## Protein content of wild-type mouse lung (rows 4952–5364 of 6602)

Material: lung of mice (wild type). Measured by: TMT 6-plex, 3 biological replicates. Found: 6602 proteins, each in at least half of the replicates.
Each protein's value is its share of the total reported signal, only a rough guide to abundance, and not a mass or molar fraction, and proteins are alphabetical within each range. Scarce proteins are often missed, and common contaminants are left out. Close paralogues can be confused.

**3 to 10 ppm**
Gene name	Protein name
Abca7	ATP-binding cassette sub-family A member 7
Abcb11	Bile salt export pump
Abcd4	Lysosomal cobalamin transporter ABCD4
Abhd17b	Alpha/beta hydrolase domain-containing protein 17B
Abhd6	Monoacylglycerol lipase ABHD6
Acacb	Acetyl-CoA carboxylase 2
Acbd6	Acyl-CoA-binding domain-containing protein 6
Acsf3	Malonate--CoA ligase ACSF3, mitochondrial
Actb	Actin, cytoplasmic 1
Actn2	Alpha-actinin-2
Adat2	tRNA-specific adenosine deaminase 2
Adhfe1	Hydroxyacid-oxoacid transhydrogenase, mitochondrial
Adprm	Manganese-dependent ADP-ribose/CDP-alcohol diphosphatase
Adrb2	Beta-2 adrenergic receptor
Aftph	Aftiphilin
Agfg2	Arf-GAP domain and FG repeat-containing protein 2
Agr2	Anterior gradient protein 2 homolog
Ahr	Aryl hydrocarbon receptor
Ahsp	Alpha-hemoglobin-stabilizing protein
Ankib1	Ankyrin repeat and IBR domain-containing protein 1
Ankrd11	Ankyrin repeat domain-containing protein 11
Ap4e1	AP-4 complex subunit epsilon-1
Apc	Adenomatous polyposis coli protein
Apeh	Acylamino-acid-releasing enzyme
Apobec3	DNA dC->dU-editing enzyme APOBEC-3
Arhgap24	Rho GTPase-activating protein 24
Arhgap30	Rho GTPase-activating protein 30
Arhgap8	Rho GTPase-activating protein 8
Arid1a	AT-rich interactive domain-containing protein 1A
Ark2n	Protein ARK2N
Arrb2	Beta-arrestin-2
Atf7ip	Activating transcription factor 7-interacting protein 1
Atp1a3	Sodium/potassium-transporting ATPase subunit alpha-3
Azgp1	Zinc-alpha-2-glycoprotein
Bacc1	BPTF-associated chromatin complex component 1
Bche	Cholinesterase
Bckdhb	2-oxoisovalerate dehydrogenase subunit beta, mitochondrial
Bcl2l11	Bcl-2-like protein 11
Bcl7b	B-cell CLL/lymphoma 7 protein family member B
Bltp2	Bridge-like lipid transfer protein family member 2
Borcs7	BLOC-1-related complex subunit 7
C1galt1	Glycoprotein-N-acetylgalactosamine 3-beta-galactosyltransferase 1
Camsap2	Calmodulin-regulated spectrin-associated protein 2
Capn3	Calpain-3
Carnmt1	Carnosine N-methyltransferase
Cavin4	Caveolae-associated protein 4
Cblb	E3 ubiquitin-protein ligase CBL-B
Ccdc127	Coiled-coil domain-containing protein 127
Ccdc43	Coiled-coil domain-containing protein 43
Ccn2	CCN family member 2
Cd163	Scavenger receptor cysteine-rich type 1 protein M130
Cd248	Endosialin
Cd84	SLAM family member 5
Cdc27	Cell division cycle protein 27 homolog
Cdc37l1	Hsp90 co-chaperone Cdc37-like 1
Cdcp1	CUB domain-containing protein 1
Cdh2	Cadherin-2
Cdk1	Cyclin-dependent kinase 1
Cdyl	Chromodomain Y-like protein
Cebpb	CCAAT/enhancer-binding protein beta
Ces1	Liver carboxylesterase 1
Cetn3	Centrin-3
Chchd6	MICOS complex subunit Mic25
Chd1l	Chromodomain-helicase-DNA-binding protein 1-like
Chlsn	Cholesin
Chst3	Carbohydrate sulfotransferase 3
Chuk	Inhibitor of nuclear factor kappa-B kinase subunit alpha
Ciao2a	Cytosolic iron-sulfur assembly component 2A
Cmtm4	CKLF-like MARVEL transmembrane domain-containing protein 4
Cnot8	CCR4-NOT transcription complex subunit 8
Coa6	Cytochrome c oxidase assembly factor 6 homolog
Cog8	Conserved oligomeric Golgi complex subunit 8
Col5a1	Collagen alpha-1(V) chain
Cox7a2l	Cytochrome c oxidase subunit 7A2-like, mitochondrial
Crtc2	CREB-regulated transcription coactivator 2
Cry2	Cryptochrome-2
Cuedc2	CUE domain-containing protein 2
Cul7	Cullin-7
Cux1	Protein CASP
Cwc25	Pre-mRNA-splicing factor CWC25 homolog
Cxxc1	CXXC-type zinc finger protein 1
Cyba	Cytochrome b-245 light chain
Cyct	Cytochrome c, testis-specific
Cyfip2	Cytoplasmic FMR1-interacting protein 2
Cyp27a1	Sterol 26-hydroxylase, mitochondrial
Dclk1	Serine/threonine-protein kinase DCLK1
Dcun1d3	DCN1-like protein 3
Dda1	DET1- and DDB1-associated protein 1
Ddx47	Probable ATP-dependent RNA helicase DDX47
Ddx55	ATP-dependent RNA helicase DDX55
Dennd1a	DENN domain-containing protein 1A
Dennd2d	DENN domain-containing protein 2D
Dgat1	Diacylglycerol O-acyltransferase 1
Dhrs13	Dehydrogenase/reductase SDR family member 13
Dicer1	Endoribonuclease Dicer
Dmwd	Dystrophia myotonica WD repeat-containing protein
Dnah17	Dynein axonemal heavy chain 17
Dnajb14	DnaJ homolog subfamily B member 14
Dpy19l1	Protein C-mannosyl-transferase DPY19L1
Dtnbp1	Dysbindin
E2f4	Transcription factor E2F4
Ears2	Nondiscriminating glutamyl-tRNA synthetase EARS2, mitochondrial
Eed	Polycomb protein EED
Eef1akmt1	EEF1A lysine methyltransferase 1
Efna1	Ephrin-A1
Ehmt2	Histone-lysine N-methyltransferase EHMT2
Eif1ad	Probable RNA-binding protein EIF1AD
Eif4e3	Eukaryotic translation initiation factor 4E type 3
Eif4g1	Eukaryotic translation initiation factor 4 gamma 1
Elac1	Zinc phosphodiesterase ELAC protein 1
Epb41l5	Band 4.1-like protein 5
Epg5	Ectopic P granules protein 5 homolog
Ercc5	DNA excision repair protein ERCC-5
Ext2	Exostosin-2
F3	Tissue factor
Fahd1	Oxaloacetate tautomerase FAHD1, mitochondrial
Faim	Fas apoptotic inhibitory molecule 1
Fam162b	Protein FAM162B
Fbln2	Fibulin-2
Fbxl8	F-box/LRR-repeat protein 8
Fes	Tyrosine-protein kinase Fes/Fps
Fra10ac1	Protein FRA10AC1 homolog
Fyb1	FYN-binding protein 1
Galnt18	Polypeptide N-acetylgalactosaminyltransferase 18
Gap43	Neuromodulin
Gas6	Growth arrest-specific protein 6
Gba2	Non-lysosomal glucosylceramidase
Gcc1	GRIP and coiled-coil domain-containing protein 1
Gdpgp1	GDP-D-glucose phosphorylase 1
Gga3	ADP-ribosylation factor-binding protein GGA3
Golga7	Golgin subfamily A member 7
Gpalpp1	GPALPP motifs-containing protein 1
Gpatch8	G patch domain-containing protein 8
Gpcpd1	Glycerophosphocholine phosphodiesterase GPCPD1
Gpn2	GPN-loop GTPase 2
Gpsm1	G-protein-signaling modulator 1
Grb7	Growth factor receptor-bound protein 7
Grk6	G protein-coupled receptor kinase 6
Gsta1	Glutathione S-transferase A1
Gtf2e1	General transcription factor IIE subunit 1
Gtf2e2	General transcription factor IIE subunit 2
Gtpbp2	GTP-binding protein 2
Guf1	Translation factor Guf1, mitochondrial
H1-3	Histone H1.3
H2-Q8	H-2 class I histocompatibility antigen, Q8 alpha chain
Hbegf	Proheparin-binding EGF-like growth factor
Hhatl	Protein-cysteine N-palmitoyltransferase HHAT-like protein
Hif1an	Hypoxia-inducible factor 1-alpha inhibitor
Hm13	Signal peptide peptidase
Hmg20a	High mobility group protein 20A
Hoxa5	Homeobox protein Hox-A5
Hsd17b13	17-beta-hydroxysteroid dehydrogenase 13
Idnk	Probable gluconokinase
Ift81	Intraflagellar transport protein 81 homolog
Igfbp4	Insulin-like growth factor-binding protein 4
Inpp4a	Inositol polyphosphate-4-phosphatase type I A
Ints11	Integrator complex subunit 11
Iqcj-Schip1	IQCJ-SCHIP1 readthrough transcript protein
Irag2	Inositol 1,4,5-triphosphate receptor associated 2
Irak1	Interleukin-1 receptor-associated kinase 1
Ireb2	Iron-responsive element-binding protein 2
Itfg1	T-cell immunomodulatory protein
Itih1	Inter-alpha-trypsin inhibitor heavy chain H1
Ivns1abp	Influenza virus NS1A-binding protein homolog
Jam2	Junctional adhesion molecule B
Jpt2	Jupiter microtubule associated homolog 2
Kat6a	Histone acetyltransferase KAT6A
Kdm6a	Lysine-specific demethylase 6A
Kif15	Kinesin-like protein KIF15
Kif21a	Kinesin-like protein KIF21A
Kifc1	Kinesin-like protein KIFC1
Kifc2	Kinesin-like protein KIFC2
Klf13	Krueppel-like factor 13
Lars2	Probable leucine--tRNA ligase, mitochondrial
Leng8	Leukocyte receptor cluster member 8 homolog
Lipg	Endothelial lipase
Lmtk2	Serine/threonine-protein kinase LMTK2
Lox	Protein-lysine 6-oxidase
Lpin1	Phosphatidate phosphatase LPIN1
Lrrc14	Leucine-rich repeat-containing protein 14
Lsm8	U6 snRNA-associated Sm-like protein LSm8
Ltbr	Tumor necrosis factor receptor superfamily member 3
Ly6c2	Lymphocyte antigen 6C2
Map4k1	Mitogen-activated protein kinase kinase kinase kinase 1
Map7	Ensconsin
Mapk8	Mitogen-activated protein kinase 8
Mbnl1	Muscleblind-like protein 1
Mbp	Myelin basic protein
Med10	Mediator of RNA polymerase II transcription subunit 10
Med18	Mediator of RNA polymerase II transcription subunit 18
Mertk	Tyrosine-protein kinase Mer
Mgrn1	E3 ubiquitin-protein ligase MGRN1
Mia2	Melanoma inhibitory activity protein 2
Mical2	[F-actin]-monooxygenase MICAL2
Micall1	MICAL-like protein 1
Mien1	Migration and invasion enhancer 1
Mier1	Mesoderm induction early response protein 1
Mmgt1	ER membrane protein complex subunit 5
Mrpl15	Large ribosomal subunit protein uL15m
Mrpl20	Large ribosomal subunit protein bL20m
Mrpl21	Large ribosomal subunit protein bL21m
Mrpl23	Large ribosomal subunit protein uL23m
Mrpl45	Large ribosomal subunit protein mL45
Mrpl46	Large ribosomal subunit protein mL46
Mrpl50	Large ribosomal subunit protein mL50
Mrps15	Small ribosomal subunit protein uS15m
Mrps18b	Small ribosomal subunit protein mS40
Mrps35	Small ribosomal subunit protein mS35
Mrps7	Small ribosomal subunit protein uS7m
Mrrf	Ribosome-recycling factor, mitochondrial
Mrs2	Magnesium transporter MRS2 homolog, mitochondrial
Mthfs	5-formyltetrahydrofolate cyclo-ligase
Mybphl	Myosin-binding protein H-like
Myoz2	Myozenin-2
Naa20	N-alpha-acetyltransferase 20
Nacc1	Nucleus accumbens-associated protein 1
Nagpa	N-acetylglucosamine-1-phosphodiester alpha-N-acetylglucosaminidase
Nbeal2	Neurobeachin-like protein 2
Ncbp3	Nuclear cap-binding protein subunit 3
Ncdn	Neurochondrin
Ncoa3	Nuclear receptor coactivator 3
Nde1	Nuclear distribution protein nudE homolog 1
Ndufaf5	Arginine-hydroxylase NDUFAF5, mitochondrial
Ndufaf7	Protein arginine methyltransferase NDUFAF7, mitochondrial
Nectin3	Nectin-3
Nek1	Serine/threonine-protein kinase Nek1
Nhp2	H/ACA ribonucleoprotein complex subunit 2
Nop14	Nucleolar protein 14
Notch1	Neurogenic locus notch homolog protein 1
Nr2c2ap	Nuclear receptor 2C2-associated protein
Nsun4	5-cytosine rRNA methyltransferase NSUN4
Ntmt1	N-terminal Xaa-Pro-Lys N-methyltransferase 1
Nudt19	Acyl-coenzyme A diphosphatase NUDT19
Nudt3	Diphosphoinositol polyphosphate phosphohydrolase 1
Oas3	2'-5'-oligoadenylate synthase 3
Optn	Optineurin
Orm2	Alpha-1-acid glycoprotein 2
Osbpl2	Oxysterol-binding protein-related protein 2
Osmr	Oncostatin-M-specific receptor subunit beta
Ovca2	Esterase OVCA2
P01881	Ig delta chain C region secreted form
P3h4	Endoplasmic reticulum protein SC65
Pak1ip1	p21-activated protein kinase-interacting protein 1
Pals2	Protein PALS2
Pan3	PAN2-PAN3 deadenylation complex subunit Pan3
Pank1	Pantothenate kinase 1
Pank4	4'-phosphopantetheine phosphatase
Pcdh12	Protocadherin-12
Pde2a	cGMP-dependent 3',5'-cyclic phosphodiesterase
Pdzd11	PDZ domain-containing protein 11
Pex6	Peroxisomal ATPase PEX6
Phkg2	Phosphorylase b kinase gamma catalytic chain, liver/testis isoform
Pi16	Peptidase inhibitor 16
Pi4k2b	Phosphatidylinositol 4-kinase type 2-beta
Pikfyve	1-phosphatidylinositol 3-phosphate 5-kinase
Pip4p2	Type 2 phosphatidylinositol 4,5-bisphosphate 4-phosphatase
Pip5k1a	Phosphatidylinositol 4-phosphate 5-kinase type-1 alpha
Pitpnm1	Membrane-associated phosphatidylinositol transfer protein 1
Pja1	E3 ubiquitin-protein ligase Praja-1
Plaur	Urokinase plasminogen activator surface receptor
Plekha6	Pleckstrin homology domain-containing family A member 6
Plekho1	Pleckstrin homology domain-containing family O member 1
Plscr2	Phospholipid scramblase 2
Plxnd1	Plexin-D1
Polr3b	DNA-directed RNA polymerase III subunit RPC2
Pom121	Nuclear envelope pore membrane protein POM 121
Ppp1r13b	Apoptosis-stimulating of p53 protein 1
Ppp1r1b	Protein phosphatase 1 regulatory subunit 1B
Psen1	Presenilin-1
Ptbp2	Polypyrimidine tract-binding protein 2
Ptpmt1	Phosphatidylglycerophosphatase and protein-tyrosine phosphatase 1
Ptpn2	Tyrosine-protein phosphatase non-receptor type 2
Ptprd	Receptor-type tyrosine-protein phosphatase delta
Pum1	Pumilio homolog 1
Pum2	Pumilio homolog 2
Pwwp3a	PWWP domain-containing DNA repair factor 3A
Q8R092	Protein C1orf43 homolog
Qrfpr	Pyroglutamylated RF-amide peptide receptor
Qtrt2	Queuine tRNA-ribosyltransferase accessory subunit 2
Rab4a	Ras-related protein Rab-4A
Rab6a	Ras-related protein Rab-6A
Rabep1	Rab GTPase-binding effector protein 1
Ranbp6	Ran-binding protein 6
Rapgef3	Rap guanine nucleotide exchange factor 3
Rapgef5	Rap guanine nucleotide exchange factor 5
Rasa2	Ras GTPase-activating protein 2
Rbfox2	RNA binding protein fox-1 homolog 2
Rbpj	Recombining binding protein suppressor of hairless
Rbpms2	RNA-binding protein with multiple splicing 2
Rfc2	Replication factor C subunit 2
Rfc3	Replication factor C subunit 3
Rgs3	Regulator of G-protein signaling 3
Rgs6	Regulator of G-protein signaling 6
Riok2	Serine/threonine-protein kinase RIO2
Riok3	Serine/threonine-protein kinase RIO3
Rmc1	Regulator of MON1-CCZ1 complex
Rnaseh2b	Ribonuclease H2 subunit B
Rnaseh2c	Ribonuclease H2 subunit C
Rnf126	E3 ubiquitin-protein ligase RNF126
Rnf181	E3 ubiquitin-protein ligase RNF181
Robo2	Roundabout homolog 2
Rpl7l1	Large ribosomal subunit protein uL30-like 1
Rraga	Ras-related GTP-binding protein A
Rreb1	Ras-responsive element-binding protein 1
Rrm2b	Ribonucleoside-diphosphate reductase subunit M2 B
Rtn4ip1	NAD(P)H oxidoreductase RTN4IP1, mitochondrial
Samd4a	Protein Smaug homolog 1
Sars2	Serine--tRNA ligase, mitochondrial
Scd1	Acyl-CoA desaturase 1
Scnn1a	Epithelial sodium channel subunit alpha
Scoc	Short coiled-coil protein
Scyl3	Protein-associating with the carboxyl-terminal domain of ezrin
Selenon	Selenoprotein N
Sema4d	Semaphorin-4D
Serbp1	SERPINE1 mRNA-binding protein 1
Serpina1e	Alpha-1-antitrypsin 1-5
Serpina3m	Serine protease inhibitor A3M
Sh2d4a	SH2 domain-containing protein 4A
Sh3bgrl2	SH3 domain-binding glutamic acid-rich-like protein 2
Sh3yl1	SH3 domain-containing YSC84-like protein 1
Shroom4	Protein Shroom4
Sike1	Suppressor of IKBKE 1
Sil1	Nucleotide exchange factor SIL1
Slc12a9	Solute carrier family 12 member 9
Slc16a11	Monocarboxylate transporter 11
Slc25a16	Solute carrier family 25 member 16
Slc27a2	Long-chain fatty acid transport protein 2
Slc35b2	Adenosine 3'-phospho 5'-phosphosulfate transporter 1
Slirp	SRA stem-loop-interacting RNA-binding protein, mitochondrial
Slit3	Slit homolog 3 protein
Slx9	Ribosome biogenesis protein SLX9 homolog
Smarcc1	SWI/SNF complex subunit SMARCC1
Smg9	Nonsense-mediated mRNA decay factor SMG9
Smurf2	E3 ubiquitin-protein ligase SMURF2
Snx25	Sorting nexin-25
Spag17	Sperm-associated antigen 17
Spata13	Spermatogenesis-associated protein 13
Specc1	Cytospin-B
Spg7	Mitochondrial inner membrane m-AAA protease component paraplegin
Spint1	Kunitz-type protease inhibitor 1
Srsf4	Serine/arginine-rich splicing factor 4
Stfa2	Stefin-2
Stk16	Serine/threonine-protein kinase 16
Stk17b	Serine/threonine-protein kinase 17B
Strbp	Spermatid perinuclear RNA-binding protein
Sumf1	Formylglycine-generating enzyme
Surf6	Surfeit locus protein 6
Swi5	DNA repair protein SWI5 homolog
Syde1	Rho GTPase-activating protein SYDE1
Synj2bp	Synaptojanin-2-binding protein
Sytl4	Synaptotagmin-like protein 4
Szrd1	SUZ RNA-binding domain-containing
Taf9b	Transcription initiation factor TFIID subunit 9B
Tars2	Threonine--tRNA ligase, mitochondrial
Tbl1xr1	F-box-like/WD repeat-containing protein TBL1XR1
Tbp	TATA-box-binding protein
Tbxas1	Thromboxane-A synthase
Ten1	CST complex subunit TEN1
Tgfbr1	TGF-beta receptor type-1
Thoc7	THO complex subunit 7 homolog
Thy1	Thy-1 membrane glycoprotein
Timm22	Mitochondrial import inner membrane translocase subunit Tim22
Tmem11	Transmembrane protein 11, mitochondrial
Tmem129	E3 ubiquitin-protein ligase TM129
Tmem176a	Transmembrane protein 176A
Tmem222	Transmembrane protein 222
Tmem256	Transmembrane protein 256
Tmem41b	Transmembrane protein 41B
Tmem50b	Transmembrane protein 50B
Tmem87b	Transmembrane protein 87B
Tmlhe	Trimethyllysine dioxygenase, mitochondrial
Tor4a	Torsin-4A
Traf6	TNF receptor-associated factor 6
Trappc10	Trafficking protein particle complex subunit 10
Trmt1	tRNA (guanine(26)-N(2))-dimethyltransferase
Trpv2	Transient receptor potential cation channel subfamily V member 2
Ttc21a	Tetratricopeptide repeat protein 21A
Ttc39b	Tetratricopeptide repeat protein 39B
Ttc7a	Tetratricopeptide repeat protein 7A
Tubb3	Tubulin beta-3 chain
Tubgcp3	Gamma-tubulin complex component 3
Ubac1	Ubiquitin-associated domain-containing protein 1
Ubac2	Ubiquitin-associated domain-containing protein 2
Ube2g2	Ubiquitin-conjugating enzyme E2 G2
Uevld	Ubiquitin-conjugating enzyme E2 variant 3
Unk	RING finger protein unkempt homolog
Unkl	Putative E3 ubiquitin-protein ligase UNKL
Uqcr10	Cytochrome b-c1 complex subunit 9
Usp7	Ubiquitin carboxyl-terminal hydrolase 7
Utp23	rRNA-processing protein UTP23 homolog
Vamp4	Vesicle-associated membrane protein 4
Vipas39	Spermatogenesis-defective protein 39 homolog
Vipr2	Vasoactive intestinal polypeptide receptor 2
Vma22	Vacuolar ATPase assembly protein VMA22
Vsig10	V-set and immunoglobulin domain-containing protein 10
Wac	WW domain-containing adapter protein with coiled-coil
Wbp4	WW domain-binding protein 4
Wdr43	WD repeat-containing protein 43
Wipf3	WAS/WASL-interacting protein family member 3
Wiz	Protein Wiz
Wtip	Wilms tumor protein 1-interacting protein
Wwox	WW domain-containing oxidoreductase
Wwp1	NEDD4-like E3 ubiquitin-protein ligase WWP1
Xpc	DNA repair protein complementing XP-C cells homolog
Xpnpep2	Xaa-Pro aminopeptidase 2
Ylpm1	YLP motif-containing protein 1
Ypel5	Protein yippee-like 5
Yrdc	Threonylcarbamoyl-AMP synthase
Zdhhc17	Palmitoyltransferase ZDHHC17
Zfand2b	AN1-type zinc finger protein 2B
Zmym4	Zinc finger MYM-type protein 4
Znf280d	Zinc finger protein 280D
Znrd2	Protein ZNRD2